Title: ITPR1, Inositol 1,4,5-trisphosphate receptor in Macaca fascicularis

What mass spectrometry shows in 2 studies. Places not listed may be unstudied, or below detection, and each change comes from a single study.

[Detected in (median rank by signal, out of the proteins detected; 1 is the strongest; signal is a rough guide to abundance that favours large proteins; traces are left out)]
- cerebral cortex  #500 of 5300 (1 study)
- spinal cord  #2300 of 5200 (1 study)

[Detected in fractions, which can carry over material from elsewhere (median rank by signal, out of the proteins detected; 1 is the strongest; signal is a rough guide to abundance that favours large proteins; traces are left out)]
- cerebral cortex, synaptosomes  #1600 of 7900 (1 study)